Protein content of uninfected human iPSC-derived neurons 24 hours after mock infection in a herpes simplex virus series [1-239 of 8127]

Human KOLF2.1J induced pluripotent stem cells were turned into neurons over 21 days by doxycycline-driven expression of the transcription factor NGN2. The cultures were mock-infected with virus diluent and collected one day later, as uninfected controls for infections with herpes simplex virus 1.

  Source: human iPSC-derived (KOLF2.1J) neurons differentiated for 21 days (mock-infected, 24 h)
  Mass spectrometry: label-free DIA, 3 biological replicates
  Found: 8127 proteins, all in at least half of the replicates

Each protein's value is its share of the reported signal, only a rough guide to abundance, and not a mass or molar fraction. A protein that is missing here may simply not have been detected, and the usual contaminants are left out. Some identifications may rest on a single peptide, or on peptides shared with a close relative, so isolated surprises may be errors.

| Gene | Name | Amount (%) | Seen in |
| --- | --- | --- | --- |
| TUBA3C/TUBA3D/TUBA1A/… | Tubulin alpha-3C chain | 7 | 3/3 |
| TUBB3/TUBB6 | Tubulin beta-3 chain | 4.7 | 3/3 |
| TUBB4B/TUBB4A/TUBB | Tubulin beta-4B chain | 4.5 | 3/3 |
| TUBA1A/TUBAL3/TUBA1B/… | Tubulin alpha-1A chain | 3.5 | 3/3 |
| ACTBL2/ACTC1/ACTB/… | Beta-actin-like protein 2 | 2.6 | 3/3 |
| H2BC5/H2BC17/H2BC11/… | Histone H2B type 1-D | 2.1 | 3/3 |
| H2AJ/H2AX/H2AC12/… | Histone H2A.J | 1.4 | 3/3 |
| TUBB | Tubulin beta chain | 1 | 3/3 |
| H4C1 | Histone H4 | 1 | 3/3 |
| INA | Alpha-internexin | 0.99 | 3/3 |
| TUBB2A/TUBB2B | Tubulin beta-2A chain | 0.76 | 3/3 |
| H2AZ2/H2AZ1 | Histone H2A.V | 0.69 | 3/3 |
| CRMP1 | Dihydropyrimidinase-related protein 1 | 0.63 | 3/3 |
| TUBB6 | Tubulin beta-6 chain | 0.61 | 3/3 |
| EEF1A2 | Elongation factor 1-alpha 2 | 0.61 | 3/3 |
| PPIA | Peptidyl-prolyl cis-trans isomerase A | 0.58 | 3/3 |
| DPYSL2 | Dihydropyrimidinase-related protein 2 | 0.52 | 3/3 |
| GAPDH | Glyceraldehyde-3-phosphate dehydrogenase | 0.51 | 3/3 |
| H3-3A/H3-4/H3C15/… | Histone H3.3 | 0.46 | 3/3 |
| YWHAE | 14-3-3 protein epsilon | 0.45 | 3/3 |
| NEFM | Neurofilament medium polypeptide | 0.44 | 3/3 |
| HSPA8/HSPA2 | Heat shock cognate 71 kDa protein | 0.43 | 3/3 |
| HSP90AA2P/HSP90AB1/HSP90AB2P/… | Heat shock protein HSP 90-alpha A2 | 0.43 | 3/3 |
| NEFL | Neurofilament light polypeptide | 0.4 | 3/3 |
| PRDX2 | Peroxiredoxin-2 | 0.39 | 3/3 |
| MAPT | Microtubule-associated protein tau | 0.37 | 3/3 |
| CFL1/CFL2 | Cofilin-1 | 0.36 | 3/3 |
| HNRNPA2B1 | Heterogeneous nuclear ribonucleoproteins A2/B1 | 0.35 | 3/3 |
| H1-3/H1-4/H1-2 | Histone H1.3 | 0.35 | 3/3 |
| DPYSL3 | Dihydropyrimidinase-related protein 3 | 0.34 | 3/3 |
| LDHB | L-lactate dehydrogenase B chain | 0.33 | 3/3 |
| CKB | Creatine kinase B-type | 0.32 | 3/3 |
| EEF1A1/EEF1A1P5 | Elongation factor 1-alpha 1 | 0.32 | 3/3 |
| PRDX1 | Peroxiredoxin-1 | 0.31 | 3/3 |
| YWHAZ | 14-3-3 protein zeta/delta | 0.29 | 3/3 |
| ATP5F1A | ATP synthase F(1) complex subunit alpha, mitochondrial | 0.29 | 3/3 |
| ATP5F1B | ATP synthase F(1) complex subunit beta, mitochondrial | 0.28 | 3/3 |
| VIM | Vimentin | 0.27 | 3/3 |
| HNRNPA1 | Heterogeneous nuclear ribonucleoprotein A1 | 0.27 | 3/3 |
| SLC25A31/SLC25A5/SLC25A6/… | ADP/ATP translocase 4 | 0.26 | 3/3 |
| PKM | Pyruvate kinase PKM | 0.25 | 3/3 |
| ENO2 | Gamma-enolase | 0.25 | 3/3 |
| TUBA4B | Tubulin-like protein alpha-4B | 0.25 | 2/3 |
| MAP1B | Microtubule-associated protein 1B | 0.24 | 3/3 |
| PGK1 | Phosphoglycerate kinase 1 | 0.24 | 3/3 |
| IDH2 | Isocitrate dehydrogenase [NADP], mitochondrial | 0.23 | 3/3 |
| UCHL1 | Ubiquitin carboxyl-terminal hydrolase isozyme L1 | 0.23 | 3/3 |
| HNRNPK | Heterogeneous nuclear ribonucleoprotein K | 0.23 | 3/3 |
| PRDX5 | Peroxiredoxin-5, mitochondrial | 0.21 | 3/3 |
| PFN1 | Profilin-1 | 0.21 | 3/3 |
| GDI2 | Rab GDP dissociation inhibitor beta | 0.21 | 3/3 |
| FSCN1 | Fascin | 0.21 | 3/3 |
| YWHAG | 14-3-3 protein gamma | 0.2 | 3/3 |
| PGAM1 | Phosphoglycerate mutase 1 | 0.2 | 3/3 |
| ACOT7 | Cytosolic acyl coenzyme A thioester hydrolase | 0.2 | 3/3 |
| DCX | Neuronal migration protein doublecortin | 0.19 | 3/3 |
| MDH1 | Malate dehydrogenase, cytoplasmic | 0.19 | 3/3 |
| ENO1 | Alpha-enolase | 0.19 | 3/3 |
| HSP90AA1 | Heat shock protein HSP 90-alpha | 0.19 | 3/3 |
| XPNPEP3 | Xaa-Pro aminopeptidase 3 | 0.19 | 3/3 |
| MAP1LC3B2/MAP1LC3B/MAP1LC3A | Microtubule-associated protein 1 light chain 3 beta 2 | 0.18 | 3/3 |
| RTN1 | Reticulon-1 | 0.18 | 3/3 |
| CLTC/CLTCL1 | Clathrin heavy chain 1 | 0.17 | 3/3 |
| GNB1/GNB2 | Guanine nucleotide-binding protein G(I)/G(S)/G(T) subunit beta-1 | 0.17 | 3/3 |
| DPYSL5 | Dihydropyrimidinase-related protein 5 | 0.17 | 3/3 |
| MDH2 | Malate dehydrogenase, mitochondrial | 0.17 | 3/3 |
| UBA1 | Ubiquitin-like modifier-activating enzyme 1 | 0.17 | 3/3 |
| ATP5MF | ATP synthase F(0) complex subunit f, mitochondrial | 0.16 | 3/3 |
| GDI1 | Rab GDP dissociation inhibitor alpha | 0.16 | 3/3 |
| IDH1 | Isocitrate dehydrogenase [NADP] cytoplasmic | 0.16 | 3/3 |
| ATP5MG | ATP synthase F(0) complex subunit g, mitochondrial | 0.16 | 3/3 |
| ATP1A3 | Sodium/potassium-transporting ATPase subunit alpha-3 | 0.15 | 3/3 |
| HNRNPU | Heterogeneous nuclear ribonucleoprotein U | 0.15 | 3/3 |
| RAB1A/RAB1B | Ras-related protein Rab-1A | 0.15 | 3/3 |
| ARF5 | ADP-ribosylation factor 5 | 0.14 | 3/3 |
| GNAO1 | Guanine nucleotide-binding protein G(o) subunit alpha | 0.14 | 3/3 |
| EEF2 | Elongation factor 2 | 0.14 | 3/3 |
| TPI1 | Triosephosphate isomerase | 0.14 | 3/3 |
| TKT | Transketolase | 0.14 | 3/3 |
| VDAC2 | Non-selective voltage-gated ion channel VDAC2 | 0.14 | 3/3 |
| H1-5 | Histone H1.5 | 0.13 | 3/3 |
| MACROH2A2 | Core histone macro-H2A.2 | 0.13 | 3/3 |
| PRPH | Peripherin | 0.13 | 3/3 |
| HNRNPC | Heterogeneous nuclear ribonucleoproteins C1/C2 | 0.12 | 3/3 |
| EIF4A1 | Eukaryotic initiation factor 4A-I | 0.12 | 3/3 |
| STXBP1 | Syntaxin-binding protein 1 | 0.12 | 3/3 |
| VDAC1 | Non-selective voltage-gated ion channel VDAC1 | 0.12 | 3/3 |
| HNRNPD | Heterogeneous nuclear ribonucleoprotein D0 | 0.12 | 3/3 |
| LDHA | L-lactate dehydrogenase A chain | 0.12 | 3/3 |
| ALDOA | Fructose-bisphosphate aldolase A | 0.12 | 3/3 |
| ATP1B1 | Sodium/potassium-transporting ATPase subunit beta-1 | 0.12 | 3/3 |
| RPL27A | Large ribosomal subunit protein uL15 | 0.12 | 3/3 |
| RAC3/RAC2/RAC1 | Ras-related C3 botulinum toxin substrate 3 | 0.12 | 3/3 |
| RAN | GTP-binding nuclear protein Ran | 0.12 | 3/3 |
| HSP90B1 | Endoplasmin | 0.12 | 3/3 |
| VAT1 | Synaptic vesicle membrane protein VAT-1 homolog | 0.11 | 3/3 |
| HK1 | Hexokinase-1 | 0.11 | 3/3 |
| HSPA6/HSPA7 | Heat shock 70 kDa protein 6 | 0.11 | 3/3 |
| SLC25A3 | Solute carrier family 25 member 3 | 0.11 | 3/3 |
| ATP5F1C | ATP synthase F(1) complex subunit gamma, mitochondrial | 0.11 | 3/3 |
| PRDX3 | Thioredoxin-dependent peroxide reductase, mitochondrial | 0.11 | 3/3 |
| YWHAQ | 14-3-3 protein theta | 0.11 | 3/3 |
| SRSF3 | Serine/arginine-rich splicing factor 3 | 0.11 | 3/3 |
| MIF | Macrophage migration inhibitory factor | 0.11 | 3/3 |
| TUBAL3 | Tubulin alpha chain-like 3 | 0.11 | 3/3 |
| PEBP1 | Phosphatidylethanolamine-binding protein 1 | 0.1 | 3/3 |
| HSPD1 | 60 kDa heat shock protein, mitochondrial | 0.1 | 3/3 |
| GSTP1 | Glutathione S-transferase P | 0.1 | 3/3 |
| MT-CO2 | Cytochrome c oxidase subunit 2 | 0.1 | 3/3 |
| NPM1 | Nucleophosmin | 0.1 | 3/3 |
| PARK7 | Parkinson disease protein 7 | 0.1 | 3/3 |
| RAB10 | Ras-related protein Rab-10 | 0.1 | 3/3 |
| DDX39B | Spliceosome RNA helicase DDX39B | 0.1 | 3/3 |
| PPP2R1A | Serine/threonine-protein phosphatase 2A 65 kDa regulatory subunit A alpha isoform | 0.1 | 3/3 |
| RPS9 | Small ribosomal subunit protein uS4 | 0.1 | 3/3 |
| UBA52/RPS27A/UBB/… | Ubiquitin-ribosomal protein eL40 fusion protein | 0.099 | 3/3 |
| EDIL3 | EGF-like repeat and discoidin I-like domain-containing protein 3 | 0.098 | 3/3 |
| PFN2 | Profilin-2 | 0.098 | 3/3 |
| RPS10/RPS10P5 | Small ribosomal subunit protein eS10 | 0.098 | 3/3 |
| CCT8 | T-complex protein 1 subunit theta | 0.097 | 3/3 |
| PAFAH1B3 | Platelet-activating factor acetylhydrolase IB subunit alpha1 | 0.097 | 3/3 |
| DPYSL4 | Dihydropyrimidinase-related protein 4 | 0.095 | 3/3 |
| PYGM/PYGL/PYGB | Glycogen phosphorylase, muscle form | 0.095 | 3/3 |
| PDIA3 | Protein disulfide-isomerase A3 | 0.095 | 3/3 |
| NCAM1 | Neural cell adhesion molecule 1 | 0.095 | 3/3 |
| ACLY | ATP-citrate synthase | 0.094 | 3/3 |
| VDAC3 | Non-selective voltage-gated ion channel VDAC3 | 0.094 | 3/3 |
| RPS16 | Small ribosomal subunit protein uS9 | 0.094 | 3/3 |
| ATP5PO | ATP synthase peripheral stalk subunit OSCP, mitochondrial | 0.093 | 3/3 |
| MACROH2A1 | Core histone macro-H2A.1 | 0.093 | 3/3 |
| NIPSNAP1 | Protein NipSnap homolog 1 | 0.093 | 3/3 |
| VCP | Transitional endoplasmic reticulum ATPase | 0.093 | 3/3 |
| DYNC1H1 | Cytoplasmic dynein 1 heavy chain 1 | 0.093 | 3/3 |
| HNRNPA3 | Heterogeneous nuclear ribonucleoprotein A3 | 0.093 | 3/3 |
| ARF4 | ADP-ribosylation factor 4 | 0.092 | 3/3 |
| RPL14 | Large ribosomal subunit protein eL14 | 0.092 | 3/3 |
| CAND1 | Cullin-associated NEDD8-dissociated protein 1 | 0.09 | 3/3 |
| EEF1G | Elongation factor 1-gamma | 0.089 | 3/3 |
| HSPA5 | Endoplasmic reticulum chaperone BiP | 0.089 | 3/3 |
| GPI | Glucose-6-phosphate isomerase | 0.089 | 3/3 |
| AKR1A1 | Aldo-keto reductase family 1 member A1 | 0.086 | 3/3 |
| PHB2 | Prohibitin-2 | 0.086 | 3/3 |
| RAB6A | Ras-related protein Rab-6A | 0.086 | 3/3 |
| KIF20B | Kinesin-like protein KIF20B | 0.085 | 3/3 |
| CLIC1 | Chloride intracellular channel protein 1 | 0.085 | 3/3 |
| PGD | 6-phosphogluconate dehydrogenase, decarboxylating | 0.084 | 3/3 |
| KATNAL2 | Katanin p60 ATPase-containing subunit A-like 2 | 0.084 | 3/3 |
| RPS18 | Small ribosomal subunit protein uS13 | 0.084 | 3/3 |
| RUFY3 | Protein RUFY3 | 0.083 | 3/3 |
| CCT3 | T-complex protein 1 subunit gamma | 0.083 | 3/3 |
| PPIB | Peptidyl-prolyl cis-trans isomerase B | 0.083 | 3/3 |
| GOT2 | Aspartate aminotransferase, mitochondrial | 0.083 | 3/3 |
| PHGDH | D-3-phosphoglycerate dehydrogenase | 0.083 | 3/3 |
| SARS1 | Serine--tRNA ligase, cytoplasmic | 0.083 | 3/3 |
| MGST3 | Glutathione S-transferase 3, mitochondrial | 0.082 | 3/3 |
| COTL1 | Coactosin-like protein | 0.082 | 3/3 |
| H1-0 | Histone H1.0 | 0.081 | 3/3 |
| RAB2A/RAB2B | Ras-related protein Rab-2A | 0.081 | 3/3 |
| HSPE1 | 10 kDa heat shock protein, mitochondrial | 0.081 | 3/3 |
| ACAT2 | Acetyl-CoA acetyltransferase, cytosolic | 0.081 | 3/3 |
| DDX5 | Probable ATP-dependent RNA helicase DDX5 | 0.08 | 3/3 |
| TCP1 | T-complex protein 1 subunit alpha | 0.08 | 3/3 |
| CS | Citrate synthase, mitochondrial | 0.08 | 3/3 |
| TUBB4A | Tubulin beta-4A chain | 0.079 | 3/3 |
| FASN | Fatty acid synthase | 0.079 | 3/3 |
| RTN4 | Reticulon-4 | 0.078 | 3/3 |
| CTSD | Cathepsin D | 0.078 | 3/3 |
| RPL6 | Large ribosomal subunit protein eL6 | 0.077 | 3/3 |
| RAB7A | Ras-related protein Rab-7a | 0.077 | 3/3 |
| RPL4 | Large ribosomal subunit protein uL4 | 0.077 | 3/3 |
| RBP1 | Retinol-binding protein 1 | 0.077 | 3/3 |
| SLC25A6/SLC25A4 | ADP/ATP translocase 3 | 0.076 | 3/3 |
| ARPC4 | Actin-related protein 2/3 complex subunit 4 | 0.076 | 3/3 |
| CRABP1 | Cellular retinoic acid-binding protein 1 | 0.075 | 3/3 |
| CCT5 | T-complex protein 1 subunit epsilon | 0.075 | 3/3 |
| HNRNPH1 | Heterogeneous nuclear ribonucleoprotein H | 0.075 | 3/3 |
| SRSF1 | Serine/arginine-rich splicing factor 1 | 0.074 | 3/3 |
| CNTN1 | Contactin-1 | 0.074 | 3/3 |
| MATR3 | Matrin-3 | 0.073 | 3/3 |
| IGF2BP1 | Insulin-like growth factor 2 mRNA-binding protein 1 | 0.073 | 3/3 |
| NSF | Vesicle-fusing ATPase | 0.073 | 3/3 |
| RAB11A/RAB11B | Ras-related protein Rab-11A | 0.073 | 3/3 |
| RPS7 | Small ribosomal subunit protein eS7 | 0.073 | 3/3 |
| KIF5B/KIF5A/KIF5C | Kinesin-1 heavy chain | 0.072 | 3/3 |
| AKR1B1 | Aldo-keto reductase family 1 member B1 | 0.072 | 3/3 |
| NME2/NME2P1 | Nucleoside diphosphate kinase B | 0.072 | 3/3 |
| TUFM | Elongation factor Tu, mitochondrial | 0.072 | 3/3 |
| AK1 | Adenylate kinase isoenzyme 1 | 0.071 | 3/3 |
| PCBP2 | Poly(rC)-binding protein 2 | 0.071 | 3/3 |
| HNRNPR | Heterogeneous nuclear ribonucleoprotein R | 0.071 | 3/3 |
| VAT1L | Synaptic vesicle membrane protein VAT-1 homolog-like | 0.071 | 3/3 |
| RPL7 | Large ribosomal subunit protein uL30 | 0.07 | 3/3 |
| WDR1 | WD repeat-containing protein 1 | 0.07 | 3/3 |
| DCLK1 | Serine/threonine-protein kinase DCLK1 | 0.07 | 3/3 |
| USP5 | Ubiquitin carboxyl-terminal hydrolase 5 | 0.07 | 3/3 |
| HNRNPM | Heterogeneous nuclear ribonucleoprotein M | 0.069 | 3/3 |
| DNM2/DNM3 | Dynamin-2 | 0.069 | 3/3 |
| KPNB1 | Importin subunit beta-1 | 0.069 | 3/3 |
| CAP1 | Adenylyl cyclase-associated protein 1 | 0.069 | 3/3 |
| STIP1 | Stress-induced-phosphoprotein 1 | 0.068 | 3/3 |
| CCT4 | T-complex protein 1 subunit delta | 0.068 | 3/3 |
| CKMT1A | Creatine kinase U-type, mitochondrial | 0.067 | 3/3 |
| SRSF7 | Serine/arginine-rich splicing factor 7 | 0.067 | 3/3 |
| RAB5C | Ras-related protein Rab-5C | 0.067 | 3/3 |
| PTGES3 | Prostaglandin E synthase 3 | 0.066 | 3/3 |
| PPP2CB/PPP2CA | Serine/threonine-protein phosphatase 2A catalytic subunit beta isoform | 0.066 | 3/3 |
| H2BC20P/H2BC19P/H2BC17/… | Putative histone H2B type 2-C | 0.065 | 3/3 |
| CCT6A | T-complex protein 1 subunit zeta | 0.065 | 3/3 |
| RPS13 | Small ribosomal subunit protein uS15 | 0.064 | 3/3 |
| UBE2N | Ubiquitin-conjugating enzyme E2 N | 0.064 | 3/3 |
| DSTN | Destrin | 0.064 | 3/3 |
| CCT2 | T-complex protein 1 subunit beta | 0.064 | 3/3 |
| HYOU1 | Hypoxia up-regulated protein 1 | 0.064 | 3/3 |
| RPL13 | Large ribosomal subunit protein eL13 | 0.064 | 3/3 |
| STRBP | Spermatid perinuclear RNA-binding protein | 0.063 | 3/3 |
| MAP2 | Microtubule-associated protein 2 | 0.063 | 3/3 |
| PRDX6 | Peroxiredoxin-6 | 0.063 | 3/3 |
| PFKM | ATP-dependent 6-phosphofructokinase, muscle type | 0.063 | 3/3 |
| GANAB | Neutral alpha-glucosidase AB | 0.063 | 3/3 |
| SNRPE | Small nuclear ribonucleoprotein E | 0.062 | 3/3 |
| ATP6V1A | V-type proton ATPase catalytic subunit A | 0.062 | 3/3 |
| NONO | Non-POU domain-containing octamer-binding protein | 0.062 | 3/3 |
| DNM1 | Dynamin-1 | 0.062 | 3/3 |
| SNCG | Gamma-synuclein | 0.062 | 3/3 |
| SEPTIN11/SEPTIN8/SEPTIN6 | Septin-11 | 0.061 | 3/3 |
| RPS3 | Small ribosomal subunit protein uS3 | 0.061 | 3/3 |
| ATP6V1B2 | V-type proton ATPase subunit B, brain isoform | 0.061 | 3/3 |
| HSPA4 | Heat shock 70 kDa protein 4 | 0.061 | 3/3 |
| CAPZA2 | F-actin-capping protein subunit alpha-2 | 0.061 | 3/3 |
| NPEPPS/NPEPPSL1 | Puromycin-sensitive aminopeptidase | 0.06 | 3/3 |
| ARHGDIA | Rho GDP-dissociation inhibitor 1 | 0.06 | 3/3 |
| YWHAB | 14-3-3 protein beta/alpha | 0.06 | 3/3 |
| ADD2 | Beta-adducin | 0.06 | 3/3 |
| PSIP1 | PC4 and SFRS1-interacting protein | 0.06 | 3/3 |
| SYT2/SYT1/SYT5 | Synaptotagmin-2 | 0.059 | 3/3 |
| HSPA9 | Stress-70 protein, mitochondrial | 0.059 | 3/3 |
| CYCS | Cytochrome c | 0.059 | 3/3 |
| RPS15A | Small ribosomal subunit protein uS8 | 0.059 | 3/3 |
| RPS25 | Small ribosomal subunit protein eS25 | 0.059 | 3/3 |

Tubulins, actin and core histones lead the list, followed by neuron-enriched proteins such as alpha-internexin, neurofilaments, tau and the collapsin response mediator proteins. Mitochondrial ATP synthase subunits and glycolytic enzymes are also prominent.